**Pseudomonas aeruginosa phzA1 – Phenazine biosynthesis protein PhzA1**

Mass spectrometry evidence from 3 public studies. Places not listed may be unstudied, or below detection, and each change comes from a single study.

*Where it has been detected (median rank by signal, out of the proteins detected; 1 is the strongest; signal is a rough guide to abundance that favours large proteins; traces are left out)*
* cultured cells [rank 1300 of 3900 (3 studies, 890 to 2200)]

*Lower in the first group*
* oxaborole-resistant mutant 5 vs wild type [Pseudomonas aeruginosa cultured in LB medium to early stationary phase]: 5.8× (n=4)
* oxaborole-resistant mutant 7 vs wild type [Pseudomonas aeruginosa cultured in LB medium to early stationary phase]: 4.8× (n=4)
* oxaborole-resistant mutant 10 vs wild type [Pseudomonas aeruginosa cultured in LB medium to early stationary phase]: 4.3× (n=4)
* oxaborole-resistant mutant 11 vs wild type [Pseudomonas aeruginosa cultured in LB medium to early stationary phase]: quantified only in Wild type (n=4)